Proteome changes in day-2 adult Caenorhabditis elegans after ncl-1 RNAi

Young adult C. elegans at day 2 fed bacteria expressing ncl-1 dsRNA were compared with age-matched worms on empty-vector control RNAi. NCL-1 is a B-box zinc-finger protein that restrains nucleolar size and ribosomal RNA synthesis. Its knockdown boosts rRNA production and early growth, but it shortens lifespan.

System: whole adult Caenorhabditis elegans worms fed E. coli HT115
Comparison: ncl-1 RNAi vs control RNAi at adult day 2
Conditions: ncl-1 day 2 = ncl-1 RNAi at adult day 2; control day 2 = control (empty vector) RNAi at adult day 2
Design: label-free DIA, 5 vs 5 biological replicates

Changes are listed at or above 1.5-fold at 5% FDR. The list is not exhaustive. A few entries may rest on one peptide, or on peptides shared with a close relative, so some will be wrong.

Of 5118 proteins compared, 168 were higher and 137 lower in “ncl-1 day 2” than in “control day 2”.

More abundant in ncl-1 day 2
gene	description	factor	same_direction_in
CELE_K10C3.4	Transmembrane protein 98	9-fold	5/5
fmo-2	Dimethylaniline monooxygenase	6.2-fold	5/5
CELE_T09B4.5	Uncharacterized protein	4.5-fold	5/5
cav-1	Caveolin-1	4-fold	5/5
hil-3	Histone H1.3	3.9-fold	5/5
pis-1	PIS (Pax-2, IA-1/6, Smad-2 interacting protein) homolog	3.7-fold	3/3
adh-1	Alcohol dehydrogenase 1	3.6-fold	5/5
CELE_F15B10.3	BTB domain-containing protein	3.3-fold	5/5
scl-2	SCP-Like extracellular protein	3.2-fold	5/5
CELE_F25H8.2	H/ACA ribonucleoprotein complex non-core subunit NAF1	3.1-fold	5/5
clec-218	C-type LECtin	3.1-fold	5/5
cec-4	Chromo domain-containing protein cec-4	2.9-fold	5/5
zhit-3	Zinc finger, HIT-type	2.7-fold	5/5
C01G6.3	Lipoprotein	2.7-fold	5/5
CELE_M01H9.3	Expressed conserved protein	2.7-fold	5/5
nlp-31/nlp-30/nlp-29/…	Neuropeptide-like protein 31	2.6-fold	5/5
hinf-1	HIstone Nuclear Factor p (P) homolog	2.5-fold	5/5
nol-9	Polynucleotide 5'-hydroxyl-kinase nol-9	2.4-fold	5/5
CELE_Y111B2A.12	WD_REPEATS_REGION domain-containing protein	2.3-fold	5/5
CELE_Y45F10D.7	WD_REPEATS_REGION domain-containing protein	2.2-fold	5/5
inx-3	Innexin-3	2.2-fold	5/5
emg-1	Ribosomal RNA small subunit methyltransferase nep-1	2.1-fold	5/5
wdr-12	Ribosome biogenesis protein WDR12 homolog	2.1-fold	5/5
rpoa-2	DNA-directed RNA polymerase I subunit RPA2 homolog	2.1-fold	5/5
skr-8	Skp1-related protein	2.1-fold	5/5
pus-1	tRNA pseudouridine synthase	2.1-fold	5/5
icl-1	Bifunctional glyoxylate cycle protein	2.1-fold	5/5
3E324	WD repeat-containing protein 55	2.1-fold	5/5
C42D4.1	SXP/RAL-2 family protein Ani s 5-like cation-binding domain-containing protein	2.1-fold	5/5
lsy-22	STI1 domain-containing protein	2.1-fold	5/5
F55F8.3	Periodic tryptophan protein 2 homolog	2.1-fold	5/5
CELE_H06H21.11	Uncharacterized protein	2.1-fold	5/5
col-149	COLlagen	2.1-fold	5/5
rbd-1	RBD (RNA binding domain) protein	2.1-fold	5/5
rpac-19	Probable DNA-directed RNA polymerases I and III subunit RPAC2	2-fold	5/5
CELE_F49D11.10	WD_REPEATS_REGION domain-containing protein	2-fold	5/5
tag-184	UTP small subunit (SSU) processome component homolog	2-fold	5/5
jmjc-1	Bifunctional lysine-specific demethylase and histidyl-hydroxylase NO66	2-fold	5/5
CELE_T15B12.1	Calponin-homology (CH) domain-containing protein	2-fold	4/4
pro-2	Nucleolar complex protein 2 homolog	2-fold	5/5
chdp-1	Calponin homology domain-containing protein	2-fold	5/5
CELE_ZK858.7	tRNA (adenine(58)-N(1))-methyltransferase non-catalytic subunit TRM6	2-fold	5/5
asd-2	RNA-binding protein asd-2	1.9-fold	5/5
nol-6	NucleOLar protein	1.9-fold	5/5
pbrm-1	PolyBRoMo domain containing	1.9-fold	5/5
CELE_K07F5.14	NUC153 domain-containing protein	1.9-fold	5/5
F23B12.7	Uncharacterized protein F23B12.7	1.9-fold	5/5
CELE_Y53C12B.1	U3 small nucleolar RNA-associated protein 13 C-terminal domain-containing protein	1.9-fold	5/5
nas-37	Zinc metalloproteinase nas-37	1.9-fold	5/5
CELE_F13H8.2	Small-subunit processome Utp12 domain-containing protein	1.9-fold	5/5
ZK686.2	Putative ATP-dependent RNA helicase ZK686.2	1.9-fold	5/5
CELE_R02F2.7	Myb-binding protein 1A-like protein	1.9-fold	5/5
CELE_F57B10.8	Activator of basal transcription 1	1.9-fold	5/5
CELE_T04A8.6	RRM domain-containing protein	1.9-fold	5/5
CELE_Y57A10A.27	Armadillo repeat-containing protein 4	1.9-fold	5/5
K12H4.3	Ribosome biogenesis protein BRX1 homolog	1.9-fold	5/5
CELE_F55F8.2	ATP-dependent RNA helicase	1.9-fold	5/5
Y73F4A.1	DOMON domain-containing protein Y73F4A.1	1.9-fold	5/5
CELE_H20J04.4	RNA helicase	1.9-fold	5/5
CELE_T10B5.3	Small-subunit processome Utp12 domain-containing protein	1.8-fold	5/5
dhps-1	Deoxyhypusine synthase	1.8-fold	5/5
lpd-2	LiPid Depleted	1.8-fold	5/5
swsn-9	SWI/SNF nucleosome remodeling complex component	1.8-fold	5/5
CELE_T28F4.5	Mammalian cell Death Associated Protein related	1.8-fold	5/5
CELE_K10C3.5	Elongation factor-like 1	1.8-fold	5/5
nep-1	Neprilysin-1	1.8-fold	5/5
CELE_K05C4.5	WD_REPEATS_REGION domain-containing protein	1.8-fold	5/5
CELE_Y54H5A.1	Glutamate-rich WD repeat-containing protein 1	1.8-fold	5/5
snu-13	Small nuclear ribonucleoprotein associated homolog 13	1.8-fold	5/5
C43E11.9	60S ribosome subunit biogenesis protein NIP7 homolog	1.8-fold	5/5
nsun-1	26S rRNA (cytosine-C(5))-methyltransferase nsun-1	1.8-fold	5/5
trd-1	Tetratricopeptide repeat-containing protein trd-1	1.8-fold	5/5
CELE_F12F6.1	BEN domain-containing protein	1.8-fold	5/5
clec-87	C-type lectin domain-containing protein 87	1.8-fold	5/5
tag-267	Major sperm protein	1.8-fold	5/5
CELE_T06E6.1	WD repeat-containing protein 74	1.8-fold	5/5
C37H5.5	Nucleolar complex protein 3 homolog	1.8-fold	5/5
T20B12.3	Uncharacterized protein T20B12.3	1.8-fold	5/5
CELE_T05H4.10	Nucleolar pre-ribosomal-associated protein 1 C-terminal domain-containing protein	1.7-fold	5/5
nol-10	NucleOLar protein	1.7-fold	5/5
ZK1127.5	Probable RNA 3'-terminal phosphate cyclase-like protein	1.7-fold	5/5
CELE_F15E6.3	RNA binding protein	1.7-fold	5/5
hpl-1	Chromobox protein homolog hpl-1	1.7-fold	5/5
lin-40	DIOX_N domain-containing protein	1.7-fold	5/5
rpac-40	RNA Polymerase I/III (A/C) shared subunit	1.7-fold	5/5
C16C10.8	Uncharacterized protein C16C10.8	1.7-fold	5/5
ZK512.2	Probable ATP-dependent RNA helicase DDX55 homolog	1.7-fold	5/5
CELE_Y48B6A.13	Diphosphomevalonate decarboxylase	1.7-fold	5/5
mac-1	Protein mac-1	1.7-fold	5/5
CELE_Y41C4A.9	Digestive organ expansion factor homolog	1.7-fold	5/5
mbk-2	Dual specificity tyrosine-phosphorylation-regulated kinase mbk-2	1.7-fold	5/5
rpc-2	DNA-directed RNA polymerase subunit beta	1.7-fold	5/5
CELE_Y23H5B.6	ATP-dependent RNA helicase	1.7-fold	5/5
CELE_Y17G7B.12	RNA exonuclease 4	1.7-fold	5/5
CELE_Y71H2AM.1	N(6)-L-threonylcarbamoyladenine synthase	1.7-fold	5/5
ttr-37	TransThyretin-Related family domain	1.7-fold	3/3
CELE_ZK287.7	RNA_ligase domain-containing protein	1.7-fold	5/5
CELE_D2030.3	Fanconi anemia group I protein	1.7-fold	5/5
tgt-2	Queuine tRNA-ribosyltransferase accessory subunit 2	1.7-fold	5/5
nap-1	Nucleosome Assembly Protein	1.7-fold	5/5
hoe-1	Zinc phosphodiesterase ELAC protein 2 homolog	1.7-fold	5/5
ttr-17	TransThyretin-Related family domain	1.7-fold	5/5
Y48B6A.1	Ribosome biogenesis protein BOP1 homolog	1.7-fold	5/5
ZK1127.4	Protein BCCIP homolog	1.7-fold	5/5
CELE_T20D3.3	CHCH domain-containing protein	1.7-fold	5/5
rpoa-1	DNA-directed RNA polymerase subunit	1.7-fold	5/5
C53A5.17	tRNA (guanine(37)-N(1))-methyltransferase	1.7-fold	5/5
CELE_F18C12.3	Serum response factor-binding protein 1	1.7-fold	5/5
rbm-28	RNA Binding Motif protein homolog	1.7-fold	5/5
toe-1	HEAT repeat-containing protein 1 homolog	1.6-fold	5/5
dpy-28	Condensin complex subunit 1	1.6-fold	5/5
CELE_H24K24.4	tRNA (uracil(54)-C(5))-methyltransferase	1.6-fold	5/5
tth-1	Thymosin beta	1.6-fold	5/5
trm-1	tRNA (guanine(26)-N(2))-dimethyltransferase	1.6-fold	5/5
exos-7	EXOSome (Multiexonuclease complex) component	1.6-fold	5/5
dph-2	2-(3-amino-3-carboxypropyl)histidine synthase subunit 2	1.6-fold	5/5
CELE_T09B4.8	Alanine--glyoxylate aminotransferase 2, mitochondrial	1.6-fold	5/5
CELE_Y47G6A.9	DNA-directed RNA polymerase III subunit	1.6-fold	5/5
wdr-46	WD repeat-containing protein 46	1.6-fold	5/5
CELE_F27C1.6	Small-subunit processome	1.6-fold	5/5
nasp-1	Protein NASP homolog 1	1.6-fold	5/5
CELE_ZK792.5	Nucleolar protein 9	1.6-fold	5/5
puf-9	PUF (Pumilio/FBF) domain-containing	1.6-fold	5/5
CELE_JC8.2	WD_REPEATS_REGION domain-containing protein	1.6-fold	5/5
CELE_T25G3.3	60S ribosomal export protein NMD3	1.6-fold	5/5
dis-3	Probable exosome complex exonuclease RRP44	1.6-fold	5/5
rrp-1	Ribosomal RNA processing protein 1 homolog	1.6-fold	5/5
mtss-1	Single-stranded DNA-binding protein, mitochondrial	1.6-fold	5/5
garr-1	Probable H/ACA ribonucleoprotein complex subunit 1-like protein	1.6-fold	5/5
C45G9.2	Uncharacterized tRNA-dihydrouridine synthase-like protein C45G9.2	1.6-fold	5/5
CELE_Y54E10A.6	B3/B4 tRNA-binding domain-containing protein	1.6-fold	5/5
CELE_W07E6.2	NLE domain-containing protein	1.6-fold	5/5
exos-2	Exosome complex component RRP4 homolog	1.6-fold	5/5
CELE_F35D11.5	Cytochrome c oxidase assembly factor 3	1.6-fold	5/5
B0511.6	ATP-dependent RNA helicase	1.6-fold	5/5
CELE_Y61A9LA.10	Bms1-type G domain-containing protein	1.6-fold	5/5
CELE_F21C10.10	3-hydroxyacyl-CoA dehydrogenase NAD binding domain-containing protein	1.6-fold	4/5
CELE_T14B4.1	tRNA/rRNA methyltransferase SpoU type domain-containing protein	1.6-fold	5/5
B0024.11	Putative pseudouridine synthase B0024.11	1.6-fold	5/5
CELE_F54C9.9	Protein KRI1 homolog	1.6-fold	5/5
clec-91	C-type lectin domain-containing protein 91	1.6-fold	5/5
nol-5	NucleOLar protein	1.5-fold	5/5
C50F4.6	Cold-shock protein	1.5-fold	5/5
CELE_T03D8.6	Gamma-glutamyltranspeptidase 1	1.5-fold	5/5
CELE_F26E4.4	DNA-directed RNA polymerase III subunit RPC4	1.5-fold	5/5
nol-16	Nucleolar protein 16	1.5-fold	5/5
CELE_Y75B8A.7	U3 small nucleolar ribonucleoprotein protein MPP10	1.5-fold	5/5
CELE_F32D8.4	PIH1 N-terminal domain-containing protein	1.5-fold	5/5
CELE_ZK430.7	DDB1- and CUL4-associated factor 13	1.5-fold	5/5
F09G2.8	Probable phospholipase D F09G2.8	1.5-fold	5/5
unc-37	Transcription factor unc-37	1.5-fold	5/5
grd-13	GRounDhog (Hedgehog-like family)	1.5-fold	5/5
tufm-2	Mitochondrial elongation factor Tu homologue	1.5-fold	5/5
C01B10.8	Methyltransferase domain-containing protein	1.5-fold	5/5
mrps-34	Mitochondrial Ribosomal Protein, Small	1.5-fold	5/5
CELE_Y54H5A.2	Protein HGH1 homolog	1.5-fold	5/5
CELE_T02H6.1	WD_REPEATS_REGION domain-containing protein	1.5-fold	5/5
CELE_F41E6.12	DUF19 domain-containing protein	1.5-fold	5/5
ZC434.4	Ribosomal RNA-processing protein 7 homolog	1.5-fold	5/5
fib-1	rRNA 2'-O-methyltransferase fibrillarin	1.5-fold	5/5
pro-1	Pre-rRNA-processing protein pro-1	1.5-fold	5/5
mrpl-11	Large ribosomal subunit protein uL11m	1.5-fold	5/5
CELE_Y62E10A.2	Ribonuclease P protein subunit p20	1.5-fold	5/5
lpd-6	LiPid Depleted	1.5-fold	5/5
CELE_R05D11.4	Probable ATP-dependent RNA helicase DDX52	1.5-fold	5/5
lam-2	Laminin-like protein lam-2	1.5-fold	5/5

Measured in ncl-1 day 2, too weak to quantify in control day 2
symbol	name	replicates_detected
thn-1	THaumatiN family	4/5
CELE_T16G12.6	Exportin-T	5/5

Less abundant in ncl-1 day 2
symbol	protein_name	factor	same_direction_in
nhr-129	Nuclear Hormone Receptor family	6.4-fold	2/2
C23H5.8	Reelin domain-containing protein	5.4-fold	5/5
CELE_Y37H2A.14	Transmembrane protein	3.8-fold	5/5
ced-6	Cell death protein 6	3.6-fold	5/5
ilys-5	Invertebrate LYSozyme	3.1-fold	5/5
CELE_Y54G2A.45	Fungal lipase-type domain-containing protein	3.1-fold	5/5
apl-1	Amyloid-beta-like protein	3-fold	4/4
folt-2	Folate-like transporter 2	2.9-fold	5/5
C36C5.5	T20D4.11-like domain-containing protein	2.8-fold	4/5
CELE_F28H7.3	Fungal lipase-type domain-containing protein	2.8-fold	5/5
CELE_T21F4.1	Uncharacterized protein	2.7-fold	5/5
CELE_F36A2.3	Malate dehydrogenase	2.6-fold	5/5
chs-1	Chitin synthase chs-1	2.6-fold	5/5
acdh-1	Acyl CoA DeHydrogenase	2.5-fold	5/5
asp-14	ASpartyl Protease	2.5-fold	5/5
col-98	COLlagen	2.4-fold	4/4
CELE_F09C8.1	Triacylglycerol lipase	2.4-fold	3/3
CELE_F08F3.4	L-threonine 3-dehydrogenase, mitochondrial	2.4-fold	5/5
CELE_T21H3.1	Fungal lipase-type domain-containing protein	2.3-fold	5/5
pmt-1	Phosphoethanolamine N-methyltransferase 1	2.3-fold	5/5
clec-1	C-type LECtin	2.3-fold	5/5
CELE_F52E1.14	ZP domain-containing protein	2.2-fold	5/5
sams-1	Probable S-adenosylmethionine synthase 1	2.2-fold	5/5
CELE_F54D5.12	D-2-hydroxyglutarate dehydrogenase, mitochondrial	2.2-fold	5/5
hphd-1	Hydroxyacid-oxoacid transhydrogenase, mitochondrial	2.1-fold	5/5
ctsa-1.2	Serine carboxypeptidase ctsa-1.2	2.1-fold	5/5
asp-13	ASpartyl Protease	2.1-fold	5/5
clec-65	C-type LECtin	2.1-fold	5/5
cdr-2	CaDmium Responsive	2-fold	5/5
asp-2	ASpartyl Protease	2-fold	5/5
CELE_ZC416.6	Peptidase M1 leukotriene A4 hydrolase/aminopeptidase C-terminal domain-containing protein	2-fold	5/5
gst-13	Glutathione S-Transferase	2-fold	5/5
bcat-1	Branched-chain-amino-acid aminotransferase, cytosolic	2-fold	5/5
cth-2	Putative cystathionine gamma-lyase 2	2-fold	5/5
asp-1	Aspartic protease 1	1.9-fold	5/5
clec-85	C-type LECtin	1.9-fold	4/4
kynu-1	Kynureninase	1.9-fold	5/5
T03F6.3	Glucosamine-6-phosphate deaminase	1.9-fold	5/5
C39D10.8	DUF4440 domain-containing protein	1.9-fold	5/5
C08E8.4	NADAR domain-containing protein	1.9-fold	5/5
pah-1	Phenylalanine-4-hydroxylase	1.9-fold	5/5
acox-1.5	Probable acyl-coenzyme A oxidase acox-1.5	1.8-fold	5/5
CELE_ZK1055.6	Protein F37C4.5	1.8-fold	5/5
R102.4	Uncharacterized protein R102.4	1.8-fold	5/5
lys-2	Lysozyme-like protein 2	1.8-fold	5/5
CELE_ZK105.1	T20D4.11-like domain-containing protein	1.8-fold	5/5
chil-10	CHItinase-Like	1.8-fold	5/5
pmt-2	Phosphoethanolamine N-methyltransferase 2	1.8-fold	5/5
ugt-62	UDP-glucuronosyltransferase	1.8-fold	5/5
mif-2	MIF-like protein mif-2	1.8-fold	5/5
CELE_ZK1055.7	Protein F37C4.5	1.8-fold	5/5
fard-1	Fatty Acyl-CoA ReDuctase	1.8-fold	5/5
CELE_Y71H10B.1	Cytosolic purine 5'-nucleotidase	1.8-fold	5/5
CELE_F42A10.6	MD-2-related lipid-recognition domain-containing protein	1.8-fold	5/5
clec-265	C-type LECtin	1.8-fold	5/5
msra-1	Methionine Sulfoxide Reductase A	1.7-fold	5/5
C24B9.3	VWFA domain-containing protein	1.7-fold	5/5
spp-3	SaPosin-like Protein family	1.7-fold	5/5
acox-1.4	Acyl-coenzyme A oxidase acox-1.4	1.7-fold	5/5
lys-8	LYSozyme	1.7-fold	5/5
asp-6	Aspartic protease 6	1.7-fold	4/5
cah-4	Carbonic AnHydrase	1.7-fold	5/5
meg-1	Protein meg-1	1.7-fold	5/5
F35C8.5	Cholesterol 25-hydroxylase-like protein	1.7-fold	5/5
mlc-6	Myosin Light Chain	1.7-fold	5/5
C01B10.6	EGF-like domain-containing protein	1.7-fold	5/5
CELE_F17C8.9	Aspartate dehydrogenase domain-containing protein	1.7-fold	5/5
cdr-4	CaDmium Responsive	1.7-fold	5/5
CELE_K09C4.5	Major facilitator superfamily (MFS) profile domain-containing protein	1.7-fold	5/5
CELE_ZC449.8	Uncharacterized protein	1.7-fold	5/5
ugt-60	Putative UDP-glucuronosyltransferase ugt-60	1.7-fold	5/5
ugt-46	Putative UDP-glucuronosyltransferase ugt-46	1.7-fold	5/5
CELE_F29C6.1	TCTP domain-containing protein	1.7-fold	5/5
acox-1.2	Acyl-coenzyme A oxidase acox-1.2	1.7-fold	5/5
cyb-2.2	CYclin B	1.7-fold	5/5
glb-1	Globin-like protein	1.7-fold	5/5
CELE_ZK185.5	Cation efflux protein cytoplasmic domain-containing protein	1.6-fold	5/5
CELE_F35E12.6	CUB-like domain-containing protein	1.6-fold	5/5
CELE_R08F11.1	Non-lysosomal glucosylceramidase	1.6-fold	5/5
tatn-1	Tyrosine aminotransferase	1.6-fold	5/5
gsto-1	Glutathione transferase omega-1	1.6-fold	4/5
lec-9	Galectin	1.6-fold	5/5
pmp-1	Peroxisomal Membrane Protein related	1.6-fold	5/5
puf-3	PUF (Pumilio/FBF) domain-containing	1.6-fold	5/5
gst-10	Glutathione S-transferase P 10	1.6-fold	5/5
spd-2	Spindle-defective protein 2	1.6-fold	5/5
sptl-3	Serine palmitoyltransferase 3	1.6-fold	5/5
mthf-1	Probable methylenetetrahydrofolate reductase (NADPH)	1.6-fold	5/5
paic-1	Probable multifunctional protein ADE2	1.6-fold	5/5
CELE_ZK418.5	BOS complex subunit TMEM147	1.6-fold	5/5
CELE_T08H10.1	NADP-dependent oxidoreductase domain-containing protein	1.6-fold	5/5
CELE_F38B6.4	Trifunctional purine biosynthetic protein adenosine-3	1.6-fold	5/5
oma-1	CCCH-type zinc finger protein oma-1	1.6-fold	5/5
CELE_ZK228.4	N-acetyltransferase domain-containing protein	1.6-fold	5/5
daf-36	Cholesterol 7-desaturase	1.6-fold	5/5
C55A6.4	DeHydrogenases, Short chain	1.6-fold	5/5
B0205.13	NADH dehydrogenase [ubiquinone] 1 alpha subcomplex subunit 1	1.6-fold	5/5
CELE_F54D7.2	EthanolaminePhosphoTransferase 1 homolog	1.6-fold	5/5
CELE_F16H6.10	FTH domain-containing protein	1.6-fold	5/5
bcmo-2	Beta-Carotene 15,15'-MonoOxygenase	1.6-fold	5/5
hrg-7	Aspartic protease 10	1.6-fold	5/5
C02F5.14	MBL fold metallo-hydrolase	1.6-fold	5/5
CELE_F18F11.1	Peroxisomal membrane protein 4	1.6-fold	5/5
gba-4	Putative glucosylceramidase 4	1.6-fold	5/5
bet-2	BET (Two bromodomains) family protein	1.6-fold	5/5
tps-2	Alpha,alpha-trehalose-phosphate synthase [UDP-forming] 2	1.6-fold	5/5
CELE_F32D8.12	D-lactate dehydrogenase (cytochrome)	1.6-fold	5/5
CELE_F13E6.5	Phosphatidic acid phosphatase type 2/haloperoxidase domain-containing protein	1.6-fold	5/5
tmem-135	Transmembrane protein 135 homolog	1.5-fold	5/5
tbb-6	TuBulin, Beta	1.5-fold	5/5
puf-11	PUF (Pumilio/FBF) domain-containing	1.5-fold	5/5
elo-6	Long chain fatty acid elongase 6	1.5-fold	5/5
hpo-6	CUB_2 domain-containing protein	1.5-fold	5/5
rskn-1	Putative ribosomal protein S6 kinase alpha-1	1.5-fold	5/5
CELE_F46G10.1	BTB domain-containing protein	1.5-fold	5/5
swt-7	SWEET sugar transporter family	1.5-fold	3/3
gst-26	Glutathione S-Transferase	1.5-fold	5/5
klo-1	KLOtho (Mammalian aging-associated protein) homolog	1.5-fold	5/5
rmd-1	Regulator of microtubule dynamics protein 1	1.5-fold	5/5
CELE_W04E12.7	Nucleoside-diphosphate kinase	1.5-fold	5/5
sams-3	Probable S-adenosylmethionine synthase 3	1.5-fold	5/5
gst-27	Glutathione S-Transferase	1.5-fold	5/5
lbp-6	Fatty acid-binding protein homolog 6	1.5-fold	5/5
CELE_F17A9.5	NADH:flavin oxidoreductase/NADH oxidase N-terminal domain-containing protein	1.5-fold	5/5
egg-3	Protein tyrosine phosphatase-like protein egg-3	1.5-fold	5/5
lec-12	Galectin	1.5-fold	5/5
jmjd-5	JuMonJi (Transcription factor) Domain protein	1.5-fold	5/5
C18B2.4	GRAM domain-containing protein	1.5-fold	5/5
fpn-1.1	FerroPortiN	1.5-fold	5/5
lec-10	Galectin	1.5-fold	5/5
CELE_F10A3.17	DUF38 domain-containing protein	1.5-fold	5/5
ugt-19	UDP-GlucuronosylTransferase	1.5-fold	5/5
spp-5	SaPosin-like Protein family	1.5-fold	5/5
CELE_Y71F9B.1	Transmembrane protein	1.5-fold	5/5
rme-2	Receptor Mediated Endocytosis	1.5-fold	5/5
ptr-21	PaTched Related family	1.5-fold	4/5
pkc-2	Protein kinase C-like 2	1.5-fold	5/5

Several ribosome biogenesis and rRNA processing factors are higher, including WDR-12, WDR-46, EMG-1, NOL-9 and the RNA polymerase I subunit RPOA-2, in line with derepressed rRNA synthesis. Linker histone H1.3 rises almost fourfold. Several enzymes of fatty-acid oxidation (ACOX-1.2, ACOX-1.4, ACDH-1) and lipase-domain proteins are lower.